# PA5339 (RidA family protein), Pseudomonas aeruginosa

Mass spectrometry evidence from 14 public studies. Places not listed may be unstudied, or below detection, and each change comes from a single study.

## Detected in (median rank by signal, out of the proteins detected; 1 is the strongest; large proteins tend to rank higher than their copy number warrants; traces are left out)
• cultured cells — no. 150 of 2800 (10 studies, middle half 120 to 370)
• intracellular in epithelial cells (Pseudomonas aeruginosa with Homo sapiens) — no. 190 of 4200 (1 study)
• cultured cells (Pseudomonas aeruginosa with Pseudomonas phage WCHPA-P1) — no. 640 of 3400 (1 study)
• cultured cells (Pseudomonas aeruginosa with Pseudomonas phage phiKZ) — no. 630 of 3000 (2 studies, 370 to 900)

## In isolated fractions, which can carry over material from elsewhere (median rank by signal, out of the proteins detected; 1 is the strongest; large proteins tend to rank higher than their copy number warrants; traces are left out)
• cultured cells, soluble fraction — no. 67 of 2200 (1 study)
• cultured cells, extracellular vesicles — no. 230 of 1800 (1 study)

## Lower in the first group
• carbenicillin (4 h) vs untreated 4 h control — Pseudomonas aeruginosa clinical isolate LESB58 grown in cation-adjusted Mueller-Hinton broth — 2-fold (n=4)